Fjoh_4512 (3-methyl-2-oxobutanoate dehydrogenase (2-methylpropanoyl-transferring)) in Flavobacterium johnsoniae [A5FBA2]

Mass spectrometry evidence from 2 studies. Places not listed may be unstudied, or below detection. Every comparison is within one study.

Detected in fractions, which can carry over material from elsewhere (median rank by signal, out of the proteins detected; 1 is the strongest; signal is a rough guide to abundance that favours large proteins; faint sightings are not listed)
• cultured cells, soluble fraction; no. 85 of 2400 (1 study)
• cultured cells, membranes; no. 100 of 1800 (1 study)
• cultured cells, culture medium; no. 89 of 1200 (1 study)
• cultured cells, outer membrane; no. 280 of 1800 (1 study)